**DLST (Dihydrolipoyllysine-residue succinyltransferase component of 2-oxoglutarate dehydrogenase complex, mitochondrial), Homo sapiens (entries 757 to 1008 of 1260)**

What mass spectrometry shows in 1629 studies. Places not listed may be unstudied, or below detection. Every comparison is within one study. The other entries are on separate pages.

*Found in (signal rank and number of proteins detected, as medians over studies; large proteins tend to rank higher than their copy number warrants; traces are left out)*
- SUIT-2 cells	rank 760 of 2300 (2 studies, 680 to 840)
- NCI-H838 cells	rank 900 of 3100 (1 study)
- lymphoblastoid cells	rank 960 of 3600 (2 studies, 820 to 1100)
- bone marrow stromal stem cells	rank 970 of 3700 (1 study)
- urothelial cells	rank 1400 of 7500 (1 study)
- B-ALL cells	rank 690 of 1800 (1 study)
- ascending colon	rank 770 of 2300 (1 study)
- Huh1 cells	rank 1200 of 5900 (2 studies, 890 to 1600)
- RS4;11 cells	rank 1200 of 5800 (1 study)
- MM.1S cells	rank 1200 of 5600 (8 studies, middle half 1000 to 1400)
- RCC4 cells	rank 1300 of 6300 (1 study)
- PEER cells	rank 950 of 3400 (1 study)
- MKN45 cells	rank 810 of 2400 (1 study)
- SW1710 cells	rank 820 of 2500 (1 study)
- lateral ganglionic eminence	rank 460 of 770 (1 study)
- iPSC-derived neural stem cells (Homo sapiens with Dengue virus)	rank 640 of 1500 (1 study)
- HBEC3-KT cells	rank 1100 of 4600 (1 study)
- SiHa cells	rank 620 of 1400 (1 study)
- NUGC cells	rank 780 of 2200 (1 study)
- myoblasts	rank 850 of 2700 (2 studies, 710 to 990)
- BxPC-3 cells	rank 950 of 3300 (3 studies, 550 to 990)
- urothelial cells (Homo sapiens with BK polyomavirus)	rank 1400 of 7500 (1 study)
- OCI-AML2 cells	rank 1200 of 5200 (2 studies, 1100 to 1300)
- HFF-1 cells (Homo sapiens with Monkeypox virus)	rank 910 of 3000 (1 study)
- A-498 cells	rank 1200 of 5300 (2 studies)
- MDA-MB-468 cells	rank 1200 of 5600 (5 studies, 790 to 2000)
- HCCLM3 cells	rank 1300 of 5800 (1 study)
- U937 cells	rank 1200 of 5400 (6 studies, 1100 to 2000)
- frontal lobe	rank 920 of 3000 (1 study)
- air-liquid interface bronchial epithelial cultures (Homo sapiens with Rhinovirus C)	rank 740 of 1900 (1 study)
- telencephalic organoids	rank 1300 of 5900 (1 study)
- LUHMES cells	rank 1200 of 4700 (2 studies, 730 to 1600)
- QBI-293 cells	rank 1400 of 7000 (1 study)
- foreskin fibroblasts	rank 930 of 3000 (3 studies, 550 to 1400)
- UT-7 cells	rank 1300 of 5900 (1 study)
- PLB-985 cells	rank 1300 of 5900 (1 study)
- RERF-LC-KJ cells	rank 980 of 3300 (1 study)
- RD cells (Homo sapiens with Enterovirus A71)	rank 880 of 2600 (1 study)
- brain organoids (Homo sapiens with Oropouche virus)	rank 1200 of 5200 (1 study)
- PL-21 cells	rank 1300 of 5700 (1 study)
- U251 cells	rank 1300 of 5400 (3 studies, 850 to 1500)
- neural retina	rank 500 of 810 (1 study)
- iPSC-derived neural stem cells	rank 670 of 1500 (1 study)
- OSU-CLL cells	rank 510 of 840 (1 study)
- metastatic pancreatic ductal adenocarcinoma tumor	rank 1500 of 7000 (1 study)
- HSB-2 cells	rank 1000 of 3300 (1 study)
- VM-Cub-1 cells	rank 860 of 2400 (1 study)
- HaCaT cells (Homo sapiens with Human alphaherpesvirus 1)	rank 1300 of 5800 (1 study)
- MRC-5 cells	rank 1200 of 4700 (2 studies, 1200 to 1300)
- infrarenal aorta	rank 860 of 2300 (1 study)
- cartilage chondrocytes	rank 990 of 3100 (1 study)
- HPDE cells	rank 900 of 2500 (1 study)
- dorsal subventricular zone	rank 500 of 770 (1 study)
- OV81.2 cells	rank 1500 of 7200 (1 study)
- epiretinal membrane	rank 610 of 1200 (1 study)
- low-grade serous ovarian cancer cells	rank 1000 of 3400 (1 study)
- HPB-ALL cells	rank 1000 of 3200 (1 study)
- trophoblast stem cells	rank 1300 of 5200 (2 studies, 640 to 2000)
- H4 cells	rank 1300 of 5100 (1 study)
- pancreatic stroma	rank 820 of 2000 (1 study)
- neural stem cell spheroids	rank 950 of 2600 (1 study)
- SK-MEL-239 cells	rank 1300 of 4700 (1 study)
- dental pulp	rank 540 of 870 (1 study)
- ALL-SIL cells	rank 1100 of 3300 (1 study)
- diffuse intrinsic pontine glioma cells	rank 950 of 2600 (1 study)
- monocyte-derived dendritic cells	rank 870 of 2100 (1 study)
- MOLT-16 cells	rank 1100 of 3400 (1 study)
- iPSC-derived neural stem cells (Homo sapiens with Zika virus)	rank 750 of 1500 (1 study)
- T-ALL cells	rank 1300 of 4800 (2 studies, 1200 to 1400)
- HCC38 cells	rank 600 of 960 (1 study)
- LM3 cells	rank 1400 of 5300 (1 study)
- ECRF24 cells	rank 1100 of 3300 (1 study)
- HEK293T cells (Homo sapiens with Human immunodeficiency virus 1)	rank 590 of 890 (1 study)
- Expi293F cells	rank 1200 of 3400 (1 study)
- NALM-6 cells	rank 1800 of 8100 (1 study)
- HFE cells	rank 820 of 1700 (1 study)
- Caki-2 cells	rank 1100 of 3300 (1 study)
- lymph node perfusate	rank 770 of 1500 (1 study)
- SCaBER cells	rank 1500 of 5400 (1 study)
- Huh-7 Lunet cells	rank 1000 of 2700 (1 study)
- TIG-3 cells	rank 1700 of 6700 (1 study)
- Jurkat cells	rank 1600 of 6500 (15 studies, middle half 1400 to 1900)
- OE33 cells	rank 1400 of 4600 (2 studies, 1200 to 1700)
- anus	rank 1100 of 2600 (1 study)
- WPMY-1 cells	rank 1200 of 3100 (1 study)
- CCRF-CEM cells	rank 1300 of 3600 (1 study)
- 786-O cells	rank 850 of 1600 (3 studies, 140 to 1200)
- Caki-1 cells	rank 1100 of 2800 (2 studies, 1100 to 1200)
- MFM223 and MDA-MB-231 cells	rank 1800 of 6900 (1 study)
- ChiPS4 cells	rank 1300 of 3900 (1 study)
- SNU-423 cells	rank 1800 of 6600 (1 study)
- H1792 cells	rank 1200 of 2900 (1 study)
- mesangial cells	rank 1800 of 6800 (1 study)
- blood neutrophils	rank 1400 of 3900 (8 studies, middle half 1300 to 1500)
- bile	rank 1000 of 2000 (2 studies, 850 to 1100)
- MKN cells	rank 1000 of 2200 (1 study)
- dermal interstitial fluid	rank 800 of 1300 (1 study)
- seminal vesicle	rank 950 of 1800 (1 study)
- MO3.13 cells	rank 1300 of 3200 (1 study)
- sputum	rank 1100 of 2200 (2 studies)
- HFF cells infected with parasites (Toxoplasma gondii with Homo sapiens)	rank 1400 of 4000 (1 study)
- Hep3B2.1-7 cells	rank 1800 of 6600 (1 study)
- bone marrow mesenchymal progenitor cells	rank 1300 of 3500 (1 study)
- SKM-1 cells	rank 1800 of 6000 (1 study)
- NCI-H1568 cells	rank 2000 of 7200 (1 study)
- gingival crevicular fluid (Homo sapiens with microbial community)	rank 1200 of 2500 (1 study)
- tear fluid	rank 1400 of 3200 (2 studies, 1100 to 1600)
- SCC61 cells	rank 1400 of 3300 (1 study)
- nasal mucosa	rank 1500 of 4000 (1 study)
- HFE145 cells	rank 1200 of 2400 (1 study)
- P12-ICHIKAWA cells	rank 1400 of 3300 (1 study)
- Flp-In 293 cells	rank 2200 of 7700 (1 study)
- naive pluripotent stem cells	rank 1600 of 4300 (1 study)
- NCI-H1650 cells	rank 1500 of 3300 (1 study)
- low-density neutrophils	rank 1400 of 3200 (1 study)
- PANC-1 and stellate cell co-culture	rank 1200 of 2200 (1 study)
- GAMG cells	rank 2200 of 7000 (2 studies, 1200 to 3100)
- MDA-MB-231-LM2 cells	rank 2000 of 5600 (1 study)
- neutrophils	rank 1400 of 2900 (5 studies, 800 to 1600)
- teratoma	rank 1600 of 3400 (1 study)
- SUIT-2.028 cells	rank 1100 of 1700 (1 study)
- MEL202 R625G-DEG cells	rank 2400 of 7900 (1 study)
- spleen	rank 1600 of 3200 (1 study)
- ACH-3P cells	rank 1400 of 2600 (1 study)
- HLE-B3 cells	rank 1900 of 4600 (1 study)
- circulating osteoprogenitor cells	rank 1500 of 2900 (1 study)
- embryoid bodies	rank 2500 of 7200 (1 study)
- D283 Med cells	rank 2900 of 9600 (1 study)
- H226 cells	rank 1700 of 3100 (1 study)
- OCI cells	rank 1800 of 2900 (1 study)
- H9 embryonic stem cells	rank 2300 of 4600 (1 study)
- LM2 cells	rank 4800 of 7400 (1 study)

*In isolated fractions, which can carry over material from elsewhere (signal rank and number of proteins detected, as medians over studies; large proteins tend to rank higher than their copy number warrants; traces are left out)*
- hippocampus, RIPA buffer extract	rank 39 of 4200 (1 study)
- hippocampus, lysis buffer extract	rank 65 of 4300 (1 study)
- SH-SY5Y cells, mitochondria	rank 60 of 3000 (1 study)
- MCF-12F cells, mitochondria	rank 60 of 2100 (1 study)
- fibroblasts, mitochondria	rank 65 of 2300 (1 study)
- LNCaP cells, extracellular vesicles	rank 100 of 3800 (1 study)
- U2OS cells, mitochondria	rank 95 of 2100 (1 study)
- HEK293T cells, mitoribosomes	rank 51 of 580 (1 study)
- T47D cells, mitochondria	rank 98 of 2100 (1 study)
- podocytes, integrin adhesion complexes	rank 37 of 280 (1 study)
- HAP1 cells, mitochondria	rank 120 of 2700 (1 study)
- MDA-MB-231 cells, membranes	rank 150 of 4300 (1 study)
- engineered vascular tissue, soluble extract	rank 220 of 8100 (1 study)
- MDA-MB-231 cells, mitochondria	rank 110 of 2100 (1 study)
- PC-3 cells, extracellular vesicles	rank 150 of 3600 (1 study)
- melanoma cells, 40S ribosomal subunits	rank 57 of 460 (1 study)
- HEK293T cells, mitochondria	rank 140 of 2800 (3 studies, 130 to 170)
- K562 cells, mitochondria soluble fraction	rank 130 of 2200 (1 study)
- substantia nigra, synaptosomes	rank 92 of 1100 (1 study)
- adipocytes, mitochondria	rank 130 of 2000 (1 study)
- cerebral cortex, synaptoneurosomes	rank 210 of 5400 (1 study)
- U2OS cells, mitochondria-enriched membranes	rank 190 of 3900 (1 study)
- SH-SY5Y cells, extracellular neuromelanin-like granules	rank 140 of 1900 (1 study)
- HEK293 cells, mitochondria	rank 170 of 2900 (7 studies, 88 to 570)
- U2OS cells, mitochondrial membranes	rank 200 of 3600 (1 study)
- liver, mitochondria	rank 76 of 520 (1 study)
- brain white matter, myelin	rank 240 of 4600 (1 study)
- fibroblasts, mitochondria-enriched membranes	rank 200 of 3100 (1 study)
- kidney tubulointerstitium, cellular fraction	rank 170 of 2000 (1 study)
- induced pluripotent stem cells, mitochondria-enriched membranes	rank 230 of 3300 (1 study)
- skeletal muscle, mitochondria-enriched fraction	rank 140 of 1100 (1 study)
- trophectoderm stem cells, nanovesicles	rank 190 of 2100 (1 study)
- glomerulus, cellular fraction	rank 210 of 2300 (1 study)
- MCF7 cells, nucleus	rank 140 of 980 (1 study)
- engineered vascular tissue, ECM-enriched extract (guanidine)	rank 390 of 7800 (1 study)
- MCF-7 cells, extracellular vesicles	rank 210 of 2100 (1 study)
- angular gyrus, Sarkosyl-soluble fraction	rank 290 of 4000 (1 study)
- glioblastoma cells, mitochondria-associated membranes	rank 400 of 7500 (1 study)
- retina, lysis buffer extract	rank 310 of 4400 (1 study)
- foreskin fibroblasts, cytoplasm	rank 370 of 5900 (1 study)
- SU-DHL-5 cells, chromatin	rank 290 of 3400 (1 study)
- activated naive B cells, membranes	rank 85 of 290 (1 study)
- IMR-90 cells, insoluble fraction	rank 440 of 7300 (1 study)
- placenta, extracellular matrix	rank 170 of 1100 (1 study)
- DOK cells, migrasomes	rank 250 of 2300 (1 study)
- middle frontal gyrus, membranes	rank 220 of 1700 (1 study)
- BV-173 cells, cell surface	rank 270 of 2500 (1 study)
- MCF7 cells, membrane and organelle fraction	rank 230 of 1800 (1 study)
- pancreatic cancer cell lines, nucleus	rank 290 of 2800 (1 study)
- HD-MB03 cells, nucleus	rank 260 of 2200 (1 study)
- liver, microsomes	rank 350 of 3800 (1 study)
- appendix, lysosome-enriched fraction	rank 260 of 2100 (1 study)
- K562 cells, mitochondria	rank 320 of 3100 (1 study)
- mammary epithelial cells, ribosomes	rank 170 of 880 (1 study)
- HEK293F cells, microsomes	rank 350 of 3500 (1 study)
- lung adenocarcinoma cell lines, membranes	rank 280 of 2200 (1 study)
- MIA PaCa-2 cells, membranes	rank 290 of 2300 (1 study)
- white matter, extracellular vesicles	rank 360 of 3500 (1 study)
- PC-3 cells, membranes	rank 420 of 4600 (1 study)
- omentum, extracellular matrix	rank 170 of 730 (1 study)
- retina, RIPA buffer extract	rank 420 of 4600 (1 study)
- MDS-L cells, nucleus	rank 310 of 2400 (1 study)
- iPSC-derived cardiac fibroblast matrix, decellularized extracellular matrix	rank 480 of 5700 (1 study)
- SEM cells, cell surface	rank 310 of 2400 (1 study)
- angular gyrus, sarkosyl-insoluble fraction	rank 550 of 7500 (1 study)
- fibroblasts, organelles	rank 520 of 6700 (1 study)
- dermal fibroblasts, extracellular matrix	rank 240 of 1400 (1 study)
- IMR-90 cells, soluble fraction	rank 550 of 7100 (1 study)
- glomerulus, extracellular matrix-enriched fraction	rank 220 of 1100 (1 study)
- RS4;11 cells, cell surface	rank 350 of 2600 (1 study)
- substantia nigra, neuromelanin granules	rank 280 of 1800 (1 study)
- HEK293 cells, nucleoplasm	rank 440 of 4000 (1 study)
- Caco-2 cells, membranes	rank 360 of 2600 (1 study)
- umbilical vein endothelial cells, mitochondria	rank 380 of 2900 (1 study)
- kidney tubulointerstitium, extracellular matrix-enriched fraction	rank 280 of 1500 (1 study)
- 16HBE14o- cells, microvesicles	rank 450 of 3800 (1 study)
- EBV B lymphoblastoid cells, cell surface	rank 380 of 2700 (1 study)
- frontal cortex, aggregate-depleted supernatant	rank 290 of 1500 (1 study)
- skin, amyloid fibril extract	rank 320 of 1900 (1 study)
- foreskin fibroblasts, nucleus	rank 500 of 4500 (1 study)
- MOLM-13 cells, mitochondria	rank 360 of 2100 (1 study)
- liver, low-speed pellet	rank 480 of 3600 (1 study)
- fibroblasts, organelles (Homo sapiens with Murine respirovirus)	rank 660 of 6700 (1 study)
- HCT116 cells, mitochondria	rank 350 of 1900 (2 studies, 160 to 540)
- kidney organoids, cellular fraction	rank 530 of 4100 (1 study)
- BEL-1 cells, cell surface	rank 400 of 2300 (1 study)
- AMO-1 cells, cell surface	rank 460 of 3000 (2 studies, 260 to 650)
- LAPC-4 cells, extracellular vesicles	rank 640 of 5600 (1 study)
- virions (Human betaherpesvirus 5 with Homo sapiens)	rank 450 of 2800 (1 study)
- SUP-B15 cells, cell surface	rank 430 of 2300 (1 study)
- blood plasma, depleted of abundant proteins	rank 420 of 2200 (3 studies, 300 to 510)
- HAP1 cells, nucleus	rank 450 of 2400 (1 study)
- brain, sarkosyl-insoluble fraction	rank 470 of 2500 (1 study)
- NCCIT cells, membranes	rank 550 of 3400 (1 study)
- brain, total lysate	rank 310 of 1100 (1 study)
- BLaER1 cells, chromatin	rank 660 of 4800 (1 study)
- MDA-MB-231 cells, nucleus	rank 650 of 4600 (1 study)
- TOM-1 cells, cell surface	rank 460 of 2300 (1 study)
- C91/PL cells, virions (Homo sapiens with Human T-lymphotropic virus 1)	rank 440 of 2100 (1 study)
- fetal cortex cerebroids, soluble ECM fraction	rank 520 of 2800 (1 study)
- Brodmann area 39 cortex, sarkosyl-insoluble fraction	rank 340 of 1200 (1 study)
- cerebral cortex, microvessels	rank 760 of 6100 (1 study)
- HCT116 cells, nucleus	rank 630 of 4100 (2 studies, 600 to 660)
- substantia nigra pars compacta, neuromelanin granules	rank 340 of 1200 (1 study)
- retinal pigment epithelium, mitochondria-enriched fraction	rank 640 of 4100 (1 study)
- HEK293 cells, exported nanoparticle-condensate complexes	rank 510 of 2500 (1 study)
- K562 cells, mitochondria insoluble fraction	rank 530 of 2700 (1 study)
- L363 cells, cell surface	rank 560 of 3000 (1 study)
- HEK293 cells, soluble fraction	rank 680 of 4300 (1 study)
- Jurkat cells, nucleus	rank 460 of 1900 (1 study)
- fetal cortex cerebroids, cellular CHAPS-soluble fraction	rank 550 of 2700 (1 study)
- A549 cells, late endosomes (Homo sapiens with Influenza A virus)	rank 920 of 7200 (1 study)
- kidney organoids, extracellular matrix	rank 640 of 3500 (1 study)
- HEK293T cells, lysosomes	rank 570 of 2700 (1 study)
- HCT116 cells, cytoplasm	rank 600 of 3000 (2 studies, 540 to 670)
- lung cancer cell lines, culture medium	rank 720 of 4100 (1 study)
- SiHa cells, cytoplasm	rank 520 of 2200 (1 study)
- fibroblasts, nucleus	rank 930 of 6600 (1 study)
- KM12L4a cells, culture medium	rank 600 of 2700 (1 study)
- liver, RIPA-soluble fraction	rank 550 of 2200 (1 study)